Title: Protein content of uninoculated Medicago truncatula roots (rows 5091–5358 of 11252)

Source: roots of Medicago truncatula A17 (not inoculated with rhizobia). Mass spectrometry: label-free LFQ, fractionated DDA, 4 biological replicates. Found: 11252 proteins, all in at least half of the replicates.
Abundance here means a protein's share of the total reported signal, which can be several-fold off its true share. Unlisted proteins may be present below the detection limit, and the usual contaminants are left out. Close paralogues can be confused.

5091. Putative septin and tuftelin interacting protein (25500227): 25 ppm
5092. Nudix hydrolase-like protein (G7I948): 25 ppm
5093. DNA-binding protein PD2 (25484852): 25 ppm
5094. Glucosidase II beta subunit-like protein (25488334): 25 ppm
5095. 4-coumarate:CoA ligase-like protein (11429318): 25 ppm
5096. BAG family molecular chaperone regulator (MTR_7g069610): 25 ppm
5097. Flowering-promoting factor-like protein (11418288): 25 ppm
5098. Fission ELM1 protein (25492262): 25 ppm
5099. Nucleotide/sugar transporter family protein (25482233): 25 ppm
5100. Centromere/kinetochore zw10-like protein (MTR_5g084823): 25 ppm
5101. Putative histidine decarboxylase (11423584): 25 ppm
5102. Disease resistance protein (TIR-NBS-LRR class) (MTR_5g037630): 25 ppm
5103. DDRGK domain protein (11410693): 25 ppm
5104. Putative BSD domain-containing protein (11410236): 25 ppm
5105. DUF1262 family protein (25494608): 25 ppm
5106. Putative transcription factor WD40-like family (11437531): 25 ppm
5107. UBL5 ubiquitin-like modifier (11435674): 25 ppm
5108. Alpha/beta hydrolase family protein (25494008): 25 ppm
5109. Cytochrome P450 family 71 protein (11426456): 25 ppm
5110. Nuclear pore complex protein NUP214 (25484132): 25 ppm
5111. Methyltransferase domain protein (G7J061): 25 ppm
5112. Uncharacterized protein (25490286): 25 ppm
5113. Lipid transfer protein (G7IPD4): 25 ppm
5114. Pantoate-beta-alanine ligase (11410880): 25 ppm
5115. CPR5, putative (G7JA92): 25 ppm
5116. Polygalacturonase plant-like protein (25501370): 25 ppm
5117. Plant invertase/pectin methylesterase inhibitor (25491842): 25 ppm
5118. Organellar single-stranded DNA-binding protein (11436977): 25 ppm
5119. Guanylate kinase-like protein (MTR_2g021320): 25 ppm
5120. DnaJ heat shock amino-terminal domain protein (11442967): 25 ppm
5121. DNA-damage-repair/toleration DRT100-like protein (11412909): 25 ppm
5122. Purple acid phosphatase (MTR_4g082940): 25 ppm
5123. Vacuolar fusion CCZ1-like protein (G7LBH8): 25 ppm
5124. BZIP family transcription factor (G7KUH8): 25 ppm
5125. Kinase-associated protein phosphatase (G7K2A0): 25 ppm
5126. Cationic amino acid transporter (A0A072TVV8): 25 ppm
5127. ARF GTPase activator (MTR_6g086630): 25 ppm
5128. Putative transcription factor WD40-like family (A0A072VNV9): 25 ppm
5129. 3-oxoacyl-(Acyl carrier) synthase II (G7JS67): 25 ppm
5130. Putative cysteine desulfurase, Selenocysteine lyase (G7JA74): 25 ppm
5131. Pectinesterase (11419442): 25 ppm
5132. Putative microtubule-associated protein RP/EB (25479873): 25 ppm
5133. Pattern formation protein GNOM protein (11438427): 25 ppm
5134. NADP-specific glutamate dehydrogenase (25500394): 25 ppm
5135. Phosphoribulokinase/uridine kinase-like protein (G7JT48): 25 ppm
5136. Callose synthase-like protein (11406382): 25 ppm
5137. Putative nucleotide-binding alpha-beta plait domain-containing protein (G7K6N6): 25 ppm
5138. ATP-dependent helicase BRM (G7LBQ1): 25 ppm
5139. Mitogen-activated protein kinase (G7IKE2): 25 ppm
5140. Uncharacterized protein (11434740): 25 ppm
5141. Nicotianamine synthase (25487054): 25 ppm
5142. Protein DETOXIFICATION (11418567): 25 ppm
5143. BAH domain-containing protein (25495221): 25 ppm
5144. Kinase 1B (25498476): 25 ppm
5145. Ribosomal protein L1p/L10e family protein (A0A072V9B4): 25 ppm
5146. 2OG-Fe(II) oxygenase family oxidoreductase (25482640): 25 ppm
5147. Nucleic acid-binding, OB-fold-like protein (25487693): 25 ppm
5148. LRR receptor-like kinase (MTR_8g059615): 25 ppm
5149. 60S ribosomal protein L2, related protein (25497414): 25 ppm
5150. Starch branching enzyme I (A0A072V2Q9): 25 ppm
5151. BAAT/acyl-CoA thioester hydrolase carboxy-terminal protein (A0A072URS5): 25 ppm
5152. Potassium transporter (25502131): 25 ppm
5153. Photosystem I P700 chlorophyll a apoprotein A1 (psaA): 25 ppm
5154. HVA22-like protein (11431516): 25 ppm
5155. Uncharacterized protein (25482161): 25 ppm
5156. Glycosyltransferase family protein (G7KGW5): 25 ppm
5157. Maf DDB-G0281937-like protein (25482144): 25 ppm
5158. Phosphoglycerate mutase family protein (11425342): 25 ppm
5159. Equilibrative nucleoside transporter 6 (A0A072V578): 25 ppm
5160. 50S ribosomal L15-like protein (A0A072VMB3): 25 ppm
5161. Late embryogenesis abundant protein (25502124): 25 ppm
5162. LRR and NB-ARC domain disease resistance protein (MTR_3g027250): 25 ppm
5163. Mediator of RNA polymerase II transcription subunit 7 (A0A072UB69): 25 ppm
5164. Import inner membrane translocase protein (MTR_4g021715): 25 ppm
5165. Nucleic acid-binding, OB-fold-like protein (MTR_1g079767): 25 ppm
5166. Putative ribose-phosphate diphosphokinase (G7JYZ5): 25 ppm
5167. NAD(P)-binding rossmann-fold protein (11415085): 25 ppm
5168. ABC transporter family protein (25496025): 25 ppm
5169. Putative DNA repair protein Rad52/59/22 (11421459): 25 ppm
5170. Glycosyltransferase (MTR_0288s0020): 25 ppm
5171. Putative nucleotide-binding alpha-beta plait domain-containing protein (MTR_8g032590): 25 ppm
5172. LA-related protein 6 LA RNA-binding domain protein, putative (11441312): 25 ppm
5173. HXXXD-type acyl-transferase family protein (25490998): 25 ppm
5174. Malate dehydrogenase (A0A072VPJ2): 25 ppm
5175. Alpha/beta-hydrolase superfamily protein (A0A072UTS0): 25 ppm
5176. Peptide/nitrate transporter plant (25502802): 25 ppm
5177. DUF642 family protein (11441906): 25 ppm
5178. Import inner membrane translocase subunit TIM22 (G7JSS1): 25 ppm
5179. RNA recognition motif 1 in plant MEI2-like protein (G7LIU3): 25 ppm
5180. ATP synthase CF0 B subunit (atpF): 25 ppm
5181. Putative NAD(P)H dehydrogenase (Quinone) (25502634): 25 ppm, detected in 3 of 4
5182. Leucine aminopeptidase (Cytosol aminopeptidase), putative (MTR_2g460740): 25 ppm
5183. Putative amino acid transporter, transmembrane domain-containing protein (11423536): 25 ppm
5184. Putative transcription factor C3H family (MTR_5g008900): 25 ppm
5185. Putative RIN4, pathogenic type III effector avirulence factor Avr cleavage (11439904): 25 ppm, detected in 3 of 4
5186. NADH dehydrogenase (A0A072U527): 25 ppm
5187. Glycosyltransferase (11408471): 25 ppm
5188. Long-chain fatty acyl CoA ligase (25482683): 25 ppm
5189. Putative target SNARE coiled-coil domain-containing protein (A0A072V4J0): 24 ppm
5190. Carboxypeptidase (A0A072ULK4): 24 ppm
5191. Meiotically up-regulated protein 71-like protein (MTR_7g111650): 24 ppm
5192. tRNA (guanine(26)-N(2))-dimethyltransferase (25495421): 24 ppm
5193. Beta-galactosidase (G7JC84): 24 ppm
5194. p-loop nucleoside triphosphate hydrolase superfamily protein (G7JEW5): 24 ppm
5195. Methyltransferase family protein (25497476): 24 ppm
5196. Component of IIS longevity pathway SMK-1 domain protein (11415143): 24 ppm
5197. Histone H2B (11431194): 24 ppm
5198. 50S ribosomal protein L14p (A0A072URH1): 24 ppm
5199. Oligopeptide transporter OPT family protein (A0A072UUB8): 24 ppm
5200. GDSL-like lipase/acylhydrolase (11405610): 24 ppm
5201. Plant/MXC17-8 protein (11426203): 24 ppm
5202. Bacterial long-chain fatty acid CoA synthetase (11414801): 24 ppm
5203. Putative ATPase, AAA-type, core, AAA-type ATPase domain-containing protein (11407637): 24 ppm
5204. RNA polymerase II-binding domain protein (11427699): 24 ppm
5205. Inosine-uridine preferring nucleoside hydrolase (A0A072U349): 24 ppm
5206. Acyl-CoA N-acyltransferase (NAT) superfamily protein (A0A072U4J2): 24 ppm
5207. Electron transfer flavoprotein-ubiquinone oxidoreductase (G7IHV7): 24 ppm
5208. CTC-interacting domain protein (11444764): 24 ppm
5209. Viral movement protein (MTR_0116s0090): 24 ppm
5210. Lysine--tRNA ligase (A0A072TKF3): 24 ppm
5211. Methylesterase (25501675): 24 ppm
5212. Glucuronoxylan 4-O-methyltransferase (11409087): 24 ppm
5213. Inositol hexakisphosphate and diphosphoinositol-pentakisphosphate kinase (A0A072TXK4): 24 ppm
5214. Late embryogenesis abundant protein, putative (25485038): 24 ppm
5215. Putative chromatin regulator PHD family (25502443): 24 ppm
5216. Non-specific serine/threonine protein kinase (G7J8B8): 24 ppm
5217. Hydrolase family protein/HAD-superfamily protein (11414990): 24 ppm
5218. Calcium-dependent lipid-binding-like protein (MTR_4g123110): 24 ppm
5219. Pre-rRNA processing protein Rrp5 (25483593): 24 ppm
5220. ACT-like tyrosine kinase family protein (G7JYS9): 24 ppm
5221. Malic enzyme (A0A072VD65): 24 ppm
5222. SEC14 cytosolic factor family protein (11411118): 24 ppm
5223. Iron-regulated ABC transporter membrane component SufB (25500528): 24 ppm
5224. Carbon catabolite repressor-like protein (MTR_7g107240): 24 ppm
5225. AT-rich interactive domain protein (G7K2M1): 24 ppm
5226. Inter-alpha-trypsin inhibitor heavy chain-like protein (G7L7M3): 24 ppm
5227. Sucrose synthase (11419005): 24 ppm
5228. Aspartokinase (A0A072UIJ3): 24 ppm
5229. DNA polymerase V-like protein, putative (11419794): 24 ppm
5230. 60S acidic ribosomal protein (25480680): 24 ppm
5231. Receptor-like kinase (25494166): 24 ppm
5232. Histone-lysine N-methyltransferase setd3-like protein (11416744): 24 ppm
5233. Peptidyl-prolyl cis-trans isomerase E-like protein (11433110): 24 ppm
5234. Insulinase (Peptidase family M16) (11426038): 24 ppm
5235. NBS-LRR type disease resistance protein (MTR_3g024460): 24 ppm
5236. ADP-ribosylation factor GTPase-activating protein AGD10 (G7KSV6): 24 ppm
5237. SURF1-like protein (11417653): 24 ppm
5238. Probable magnesium transporter (11420627): 24 ppm
5239. Histone-lysine N-methyltransferase (11411425): 24 ppm
5240. Ubiquinol oxidase (G7K6R8): 24 ppm
5241. DUF674 family protein (25498508): 24 ppm
5242. Diphthine synthase-like protein (11437114): 24 ppm
5243. Deoxyuridine 5-triphosphate nucleotidohydrolase (25489181): 24 ppm
5244. Ferredoxin-nitrite reductase (11445727): 24 ppm
5245. Transmembrane protein, putative (11413751): 24 ppm
5246. Double-stranded RNA-binding motif protein (MTR_4g007820): 24 ppm
5247. Late embryogenesis abundant protein (MTR_6g070890): 24 ppm
5248. Putative six-bladed beta-propeller, TolB (MTR_3g086150): 24 ppm
5249. Nucleotidyltransferase (A0A072TMM9): 24 ppm
5250. Regulator of Vps4 activity in the MVB pathway protein (25496909): 24 ppm
5251. Putative tetratricopeptide-like helical domain-containing protein (11411921): 24 ppm
5252. Myb/SANT-like DNA-binding domain protein (25496108): 24 ppm
5253. Iron-sulfur cluster scaffold protein NFU4 (25484165): 24 ppm, detected in 3 of 4
5254. FYVE zinc finger protein (A0A072UP74): 24 ppm
5255. Proline dehydrogenase (11439289): 24 ppm
5256. Xyloglucan endotransglucosylase/hydrolase (G7JAU7): 24 ppm
5257. Cytochrome P450 family 71 protein (G7K4E4): 24 ppm
5258. Zinc ion-binding protein (MTR_8g079465): 24 ppm
5259. Putative NTF2-like domain-containing protein (11428179): 24 ppm
5260. Uncharacterized protein (11410237): 24 ppm
5261. Mn-specific cation diffusion facilitator transporter MTP8.1 (G7K0W2): 24 ppm
5262. Ribosome assembly factor mrt4 (11418824): 24 ppm
5263. DNA-binding protein SMUBP-2 (11413327): 24 ppm
5264. Drug resistance transporter-like ABC domain protein (G7KYF6): 24 ppm
5265. Uncharacterized protein (11406417): 24 ppm
5266. 3-ketoacyl-CoA synthase (11412979): 24 ppm
5267. Pumilio-family RNA-binding repeatprotein (11427522): 24 ppm
5268. Cyclin-like protein (25484694): 24 ppm
5269. AML1 (25490508): 24 ppm
5270. Putative Acid phosphatase (G7I7H7): 24 ppm
5271. DEAD/DEAH-box RNA helicase (11408570): 24 ppm
5272. Serine kinase-like protein (25487481): 24 ppm
5273. 5-3 exoribonuclease (G7L0T7): 24 ppm
5274. Myosin heavy chain (MTR_1g069305): 24 ppm
5275. Arogenate dehydratase (11418773): 24 ppm
5276. Carbonic anhydrase (A0A072TRI7): 24 ppm
5277. GPI-anchor transamidase-like protein (G7IQL5): 24 ppm
5278. ATP-dependent 6-phosphofructokinase (11410489): 24 ppm
5279. 2-C-methyl-D-erythritol 2,4-cyclodiphosphate synthase (11443066): 24 ppm
5280. Calcium ion-binding protein (11426577): 24 ppm
5281. Putative transcription factor C2H2 family (25488961): 24 ppm
5282. Integrin-linked kinase family protein (MTR_8g088590): 24 ppm
5283. Putative ammonia-lyase, Serine racemase (11444153): 24 ppm
5284. Enhanced downy mildew protein (11437997): 24 ppm
5285. Putative spermidine synthase (G7K2D1): 24 ppm
5286. Subtilisin-like serine protease (11445044): 24 ppm
5287. Transcription activators protein (MTR_7g116590): 24 ppm
5288. Transmembrane protein, putative (25485293): 24 ppm
5289. UPF0631 plant-like protein (25494479): 24 ppm
5290. GDP-fucose protein O-fucosyltransferase (11428155): 24 ppm, detected in 3 of 4
5291. NAD(P)-binding rossmann-fold protein (25489336): 24 ppm
5292. Legume lectin beta domain protein (A0A072TF60): 24 ppm
5293. Mitotic checkpoint protein prcc-carboxy-term protein (11445794): 24 ppm
5294. DNA-directed RNA polymerase subunit (G7JLA0): 24 ppm
5295. NAD(P)-binding rossmann-fold protein (11414023): 24 ppm
5296. Peroxidase family protein (MTR_3g072210): 24 ppm
5297. Putative delta(14)-sterol reductase (25483897): 23 ppm
5298. FRIGIDA-like protein (11406667): 23 ppm
5299. Glutamate carboxypeptidase, putative (A0A072U3L3): 23 ppm
5300. Chromatin remodeling complex subunit (MTR_8g037345): 23 ppm
5301. Calmodulin-binding heat-shock protein (11406652): 23 ppm
5302. MLO-like protein (MLO1): 23 ppm
5303. Emsy amine-terminus (ENT)/plant tudor-like domain protein (25483510): 23 ppm
5304. Endoglucanase (11420339): 23 ppm
5305. Exocyst subunit Exo70 family protein (11426114): 23 ppm
5306. Heat shock 70 kDa protein (MTR_5g006180): 23 ppm
5307. Putative aminoacyltransferase, E1 ubiquitin-activating enzyme (11421224): 23 ppm, detected in 3 of 4
5308. Arginine N-methyltransferase-like protein (25489940): 23 ppm
5309. Membrane fusion protein Use1 (A0A072TMC2): 23 ppm
5310. ABC1 family kinase (11407823): 23 ppm
5311. Phenylalanyl-tRNA synthetase beta chain (MTR_5g077610): 23 ppm
5312. Ankyrin repeat plant-like protein (25485743): 23 ppm
5313. Plant regulator RWP-RK family protein (G7IAL8): 23 ppm, detected in 3 of 4
5314. DUF1680 domain protein (11412462): 23 ppm
5315. ADP-ribosylation factor GTPase-activating protein AGD10 (25492818): 23 ppm
5316. 2-deoxymugineic-acid 2-dioxygenase-like protein, putative (11431146): 23 ppm
5317. O-linked N-acetylglucosamine transferase, putative (25483793): 23 ppm
5318. O-glycosyl hydrolase family 17 protein (MTR_6g032820): 23 ppm
5319. Plasma membrane ATPase (G7JCD0): 23 ppm
5320. DNA-directed RNA polymerase subunit (MTR_4g061700): 23 ppm
5321. Dihydrolipoamide dehydrogenase (Q2HU25): 23 ppm
5322. Brefeldin A-inhibited guanine nucleotide-exchange protein (G7KFH4): 23 ppm
5323. Evolutionarily carboxy-terminal region protein (11425089): 23 ppm
5324. LRR receptor-like kinase (G7K791): 23 ppm
5325. Putative dihydrofolate synthase (A0A072VFR4): 23 ppm
5326. ClC chloride channel family protein (25497844): 23 ppm
5327. Carboxy-terminal-binding protein AN (11405168): 23 ppm
5328. Prolyl-tRNA synthetase family protein (G7IXY9): 23 ppm
5329. Cell cycle control protein, G10 family protein (11409732): 23 ppm
5330. Proteasome assembly chaperone-like protein (11416126): 23 ppm
5331. Fructan exohydrolase (G7I9W3): 23 ppm
5332. AT-hook motif nuclear-localized protein (11442660): 23 ppm
5333. Polyadenylate-binding protein RBP47C (G7J6A3): 23 ppm
5334. Putative T-complex 11 protein (G7INR8): 23 ppm
5335. Aluminum sensitive-like protein (11431871): 23 ppm
5336. Alpha-taxilin-like protein (11427993): 23 ppm
5337. Suppressor-of-white-APricot splicing regulator, putative (11415192): 23 ppm
5338. Putative WEB family protein (11418160): 23 ppm
5339. D-arabinono-1,4-lactone oxidase-like protein (11440416): 23 ppm
5340. AML5 (11409020): 23 ppm
5341. Exocyst subunit Exo70 family protein (11415712): 23 ppm
5342. Ribosome biogenesis protein BOP1 homolog (G7INL9): 23 ppm
5343. Pollen Ole e I family allergen (25489419): 23 ppm
5344. Hexosyltransferase (11432596): 23 ppm
5345. Myosin family XI heavy chain (11440469): 23 ppm
5346. Alpha-mannosidase (11421286): 23 ppm
5347. Receptor-like serine/threonine-protein kinase (G7IYY4): 23 ppm
5348. Putative tripeptidyl-peptidase II (11415124): 23 ppm
5349. Armadillo repeat only protein (11415571): 23 ppm
5350. GASA/GAST/Snakin (G7I777): 23 ppm
5351. Thiamine thiazole synthase, chloroplastic (25485243): 23 ppm
5352. DUF21 domain plant protein (A0A072U920): 23 ppm
5353. Plant regulator RWP-RK family protein (11423270): 23 ppm
5354. Putative transcription regulator SWI/SNF-BAF60b family (11405829): 23 ppm
5355. Putative aminoacyltransferase, E1 ubiquitin-activating enzyme (MTR_6g079660): 23 ppm
5356. PLATZ transcription factor family protein (11444793): 23 ppm
5357. ERD (Early-responsive to dehydration stress) family protein (11432872): 23 ppm
5358. RAP annotation release 2, galactose-binding-like domain protein (G7I7C8): 23 ppm